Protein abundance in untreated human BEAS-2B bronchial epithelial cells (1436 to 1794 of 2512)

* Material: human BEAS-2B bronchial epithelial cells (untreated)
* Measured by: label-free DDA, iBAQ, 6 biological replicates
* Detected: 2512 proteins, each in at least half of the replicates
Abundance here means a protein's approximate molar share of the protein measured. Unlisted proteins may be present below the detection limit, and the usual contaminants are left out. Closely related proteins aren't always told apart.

TRIM25: 29 ppm; EXOSC8: 29 ppm; COX6B1: 29 ppm, detected in 4 of 6; MYL9: 29 ppm, detected in 4 of 6; CIAPIN1: 29 ppm; FSTL1: 29 ppm; BAG6: 29 ppm; PREP: 28 ppm; NDUFS1: 28 ppm; CAT: 28 ppm; MAOA: 28 ppm; NTPCR: 28 ppm, detected in 5 of 6.
DDB1: 28 ppm; PPP6C: 28 ppm; MIX23: 28 ppm; SMARCB1: 28 ppm, detected in 5 of 6; WDR12: 28 ppm; RCN3: 28 ppm; NDRG3: 28 ppm, detected in 5 of 6; LMAN2: 28 ppm; DRG1: 28 ppm; NR2C2AP: 28 ppm, detected in 4 of 6; PPP1R8: 28 ppm, detected in 5 of 6; GUK1: 28 ppm.
MARS1: 28 ppm; MAK16: 28 ppm; BRIX1: 28 ppm; ATP6V1D: 28 ppm, detected in 5 of 6; ARFGAP2: 28 ppm; FAM162A: 27 ppm, detected in 5 of 6; UQCRFS1: 27 ppm; GLG1: 27 ppm; FAM114A1: 27 ppm; BPNT1: 27 ppm; ENDOD1: 27 ppm; DNM2: 27 ppm.
SAE1: 27 ppm; CPT1A: 27 ppm; GIPC1: 27 ppm; USP14: 27 ppm; MYH10: 27 ppm; PGM1: 27 ppm; BZW1: 27 ppm; DCK: 27 ppm; RPS6KA1: 27 ppm; CTNND1: 27 ppm; DLAT: 27 ppm, detected in 4 of 6; FNTA: 26 ppm.
FAF1: 26 ppm, detected in 5 of 6; LAP3: 26 ppm; CCDC43: 26 ppm, detected in 3 of 6; ALDH4A1: 26 ppm; NCAPH: 26 ppm; SNAPIN: 26 ppm, detected in 3 of 6; SPCS3: 26 ppm, detected in 3 of 6; BIN1: 26 ppm; UCHL5: 26 ppm; DDX19A/DDX19B: 26 ppm; AAAS: 26 ppm, detected in 5 of 6; PACSIN2: 26 ppm.
GORASP2: 26 ppm; RPA2: 26 ppm; ACOT1/ACOT2: 26 ppm; CASP1: 26 ppm; EIF3D: 26 ppm; TAF10: 26 ppm, detected in 5 of 6; DCTN1: 26 ppm; CNPY3: 26 ppm, detected in 5 of 6; PRPF4: 26 ppm; OSTF1: 25 ppm; YARS1: 25 ppm; PAPSS1: 25 ppm.
DDX56: 25 ppm, detected in 5 of 6; LSM4: 25 ppm; RCN2: 25 ppm, detected in 5 of 6; ABCF1: 25 ppm; PRPS2: 25 ppm, detected in 5 of 6; SQOR: 25 ppm; NCBP2: 25 ppm, detected in 4 of 6; PDHA1: 25 ppm; RPRD1B: 25 ppm; MAPRE2: 25 ppm, detected in 5 of 6; ABCD3: 25 ppm; ATG4B: 25 ppm, detected in 3 of 6.
PXN: 25 ppm; SNRPA: 25 ppm, detected in 5 of 6; ABCE1: 25 ppm; YBX3: 25 ppm; MAT2B: 24 ppm; RBM22: 24 ppm; WASF2: 24 ppm; HADHB: 24 ppm; QDPR: 24 ppm, detected in 5 of 6; ECHDC1: 24 ppm; EXOSC2: 24 ppm; NDUFV2: 24 ppm, detected in 4 of 6.
AGPS: 24 ppm; CFDP1: 24 ppm, detected in 3 of 6; THRAP3: 24 ppm; FIS1: 24 ppm, detected in 4 of 6; SCAMP2: 24 ppm, detected in 5 of 6; SRP19: 24 ppm, detected in 5 of 6; MVD: 24 ppm; CPSF7: 24 ppm; EIF5: 24 ppm; UBE2K: 24 ppm; RHOG: 24 ppm; RRS1: 23 ppm.
GBE1: 23 ppm; TES: 23 ppm; LACTB2: 23 ppm, detected in 3 of 6; ACAD9: 23 ppm; CCNB1: 23 ppm, detected in 4 of 6; PDLIM5: 23 ppm; TMX2: 23 ppm, detected in 4 of 6; DNPH1: 23 ppm, detected in 4 of 6; HEBP1: 23 ppm, detected in 5 of 6; OSBP: 23 ppm; CCDC6: 23 ppm; ERLIN1: 23 ppm.
SRRT: 23 ppm; CDC42EP4: 23 ppm; MSH2: 23 ppm; HDAC1: 23 ppm, detected in 3 of 6; RIC8A: 23 ppm; GLB1: 23 ppm, detected in 5 of 6; TWF2: 23 ppm; ATP2B1: 23 ppm; GNL3: 23 ppm; SEC62: 23 ppm, detected in 5 of 6; ASS1: 23 ppm, detected in 5 of 6; EXOSC4: 23 ppm, detected in 4 of 6.
VPS28: 23 ppm; GRPEL1: 23 ppm; SMU1: 23 ppm; PARVA: 23 ppm; COA4: 23 ppm, detected in 5 of 6; SMARCC2: 23 ppm; TMED4: 23 ppm; PAFAH1B1: 22 ppm; LMAN1: 22 ppm; MYOF: 22 ppm; CCDC50: 22 ppm, detected in 5 of 6; SPC25: 22 ppm.
CHP1: 22 ppm, detected in 5 of 6; IFI35: 22 ppm, detected in 5 of 6; USP10: 22 ppm; NUP50: 22 ppm; NIT2: 22 ppm, detected in 5 of 6; NCAPG: 22 ppm; STAT1: 22 ppm; CYP4X1: 22 ppm; MCMBP: 22 ppm; TERF2IP: 22 ppm; OGDH: 22 ppm; TNKS1BP1: 22 ppm.
EIF4A2: 22 ppm; CPSF3: 22 ppm; PURB: 22 ppm, detected in 4 of 6; RFC3: 22 ppm; SLC16A3: 21 ppm; MAPK3: 21 ppm, detected in 4 of 6; ACAA2: 21 ppm; SRRM1: 21 ppm; ZC3H15: 21 ppm; FHL1: 21 ppm; PABPC4: 21 ppm; MTCH2: 21 ppm.
PEX19: 21 ppm; COPS7A: 21 ppm; MTA2: 21 ppm; UFD1: 21 ppm; TEX264: 21 ppm; TXLNA: 21 ppm; CDK5RAP3: 21 ppm; STUB1: 21 ppm; FLII: 21 ppm; PPIH: 21 ppm, detected in 5 of 6; SEPHS1: 21 ppm; TRMT10C: 21 ppm.
PDIA5: 21 ppm; DDX46: 21 ppm; PON2: 21 ppm, detected in 5 of 6; FADD: 21 ppm; COMMD2: 21 ppm; CRYZL1: 21 ppm, detected in 4 of 6; PRPF8: 21 ppm; TTC4: 21 ppm, detected in 5 of 6; PALM2AKAP2: 21 ppm; PPIE: 21 ppm, detected in 4 of 6; DECR1: 21 ppm; ARL6IP4: 20 ppm, detected in 5 of 6.
IKBKG: 20 ppm, detected in 5 of 6; SEPTIN8: 20 ppm, detected in 4 of 6; USP39: 20 ppm; SRRM2: 20 ppm; HPCA/HPCAL1: 20 ppm, detected in 3 of 6; LUC7L3: 20 ppm; LONP1: 20 ppm; SNRNP200: 20 ppm; DPYSL3: 20 ppm, detected in 5 of 6; EGFR: 20 ppm; FUBP3: 20 ppm; SRP54: 20 ppm.
MRPS27: 20 ppm, detected in 4 of 6; LZIC: 20 ppm; HLA-B: 20 ppm; ACBD7: 20 ppm, detected in 3 of 6; POLR2B: 20 ppm; MRPL45: 20 ppm, detected in 3 of 6; PPIL4: 20 ppm; PSPC1: 20 ppm; TOM1: 20 ppm, detected in 5 of 6; RBMS1/RBMS3: 20 ppm, detected in 3 of 6; GLMN: 20 ppm; NARS1: 20 ppm.
HNRNPUL1: 20 ppm; DNAJC3: 20 ppm, detected in 5 of 6; ADD1: 20 ppm; METAP1: 20 ppm, detected in 5 of 6; STAT3: 20 ppm; EIF2A: 20 ppm; GPKOW: 20 ppm; PACSIN3: 20 ppm, detected in 4 of 6; ATP1B1: 20 ppm, detected in 4 of 6; PCYT1A: 20 ppm; POGLUT3: 20 ppm; NT5DC1: 20 ppm, detected in 5 of 6.
MRE11: 20 ppm; FHL2: 20 ppm; DYNC1LI1: 20 ppm; SLIRP: 20 ppm, detected in 4 of 6; PPOX: 20 ppm, detected in 4 of 6; CLINT1: 20 ppm, detected in 5 of 6; TNS3: 20 ppm; ZC3HAV1: 20 ppm; NUP58: 20 ppm, detected in 3 of 6; DNM1L: 20 ppm; UBTF: 20 ppm; IKBIP: 20 ppm.
NHP2: 19 ppm, detected in 5 of 6; HSPA4L: 19 ppm; TBCE: 19 ppm; NAGK: 19 ppm, detected in 4 of 6; LSM1: 19 ppm; SAFB2: 19 ppm, detected in 5 of 6; SRPRB: 19 ppm; UBE2D3: 19 ppm, detected in 3 of 6; HSPBP1: 19 ppm; ADPRS: 19 ppm, detected in 4 of 6; ECI2: 19 ppm; IDH3A: 19 ppm.
DRAP1: 19 ppm, detected in 4 of 6; NCBP1: 19 ppm; TFRC: 19 ppm; UROD: 19 ppm; KIFBP: 19 ppm, detected in 5 of 6; POLR1C: 19 ppm, detected in 4 of 6; CBS: 19 ppm; MMUT: 19 ppm; CHD4: 19 ppm; SAMHD1: 19 ppm; SRP68: 19 ppm; FDXR: 19 ppm.
USO1: 19 ppm; SPAG7: 19 ppm, detected in 4 of 6; TRIP6: 19 ppm; GPD2: 19 ppm; BACC1: 19 ppm, detected in 3 of 6; SMARCA5: 19 ppm; STX5: 19 ppm; TJP2: 19 ppm; UBXN7: 18 ppm; PTK7: 18 ppm; PFKM: 18 ppm; ESD: 18 ppm.
COMMD8: 18 ppm, detected in 5 of 6; FN3KRP: 18 ppm, detected in 3 of 6; SERPINB9: 18 ppm; SART1: 18 ppm; MBD3: 18 ppm; SMC3: 18 ppm; FMR1: 18 ppm; PICALM: 18 ppm, detected in 5 of 6; PRPF31: 18 ppm; PKP2: 18 ppm; PBK: 18 ppm; CPOX: 18 ppm.
SLC25A13: 18 ppm; TAF15: 18 ppm; OXSR1: 18 ppm, detected in 5 of 6; DARS2: 18 ppm, detected in 4 of 6; CYP51A1: 18 ppm; MVK: 18 ppm; AURKB: 18 ppm, detected in 4 of 6; RPP30: 18 ppm; ASF1B: 18 ppm; EIF2B2: 18 ppm; CTBP2: 18 ppm; CKAP5: 18 ppm.
BRD2: 18 ppm, detected in 5 of 6; CYFIP1: 18 ppm; SF3B1: 18 ppm; MRPL44: 18 ppm; CCDC86: 18 ppm, detected in 5 of 6; CAPN1: 18 ppm; CEP55: 18 ppm, detected in 3 of 6; DCLK1: 18 ppm; DUSP3: 18 ppm, detected in 4 of 6; WASL: 18 ppm; RRP7A: 18 ppm, detected in 3 of 6; ARPC1B: 18 ppm.
UPF1: 17 ppm; SEH1L: 17 ppm, detected in 4 of 6; GOLPH3: 17 ppm, detected in 4 of 6; HEXA: 17 ppm, detected in 3 of 6; POLR2C: 17 ppm, detected in 5 of 6; GMPR2: 17 ppm, detected in 3 of 6; PTPA: 17 ppm, detected in 3 of 6; ITPA: 17 ppm, detected in 4 of 6; RANBP3: 17 ppm; SEC31A: 17 ppm; SLC25A24: 17 ppm; PMVK: 17 ppm, detected in 3 of 6.
NDUFAF2: 17 ppm, detected in 4 of 6; PFAS: 17 ppm; NDUFA10: 17 ppm, detected in 5 of 6; ATP5IF1: 17 ppm, detected in 3 of 6; NT5E: 17 ppm, detected in 5 of 6; NAMPT: 17 ppm; VPS4A: 17 ppm; DDX23: 17 ppm; NCLN: 17 ppm; ACSL1: 17 ppm; TSEN34: 17 ppm, detected in 5 of 6; LARS1: 17 ppm.
PTDSS2: 16 ppm, detected in 3 of 6; RAVER1: 16 ppm; DIABLO: 16 ppm, detected in 5 of 6; NCKAP1: 16 ppm; EPS8L2: 16 ppm; TMEM165: 16 ppm; SMAD2: 16 ppm, detected in 3 of 6; FAHD2A/FAHD2B: 16 ppm, detected in 4 of 6; PMPCB: 16 ppm; SUCLG2: 16 ppm; TOR1B: 16 ppm, detected in 3 of 6; GPS1: 16 ppm.
MRPL24: 16 ppm; SH3GLB2: 16 ppm, detected in 3 of 6; PLS1: 16 ppm, detected in 3 of 6; XPO7: 16 ppm; EIF2AK2: 16 ppm; SEC24C: 16 ppm; RTN3: 16 ppm; BCLAF1: 16 ppm; LARP4B: 16 ppm, detected in 5 of 6; GGCT: 16 ppm, detected in 4 of 6; CCDC47: 16 ppm.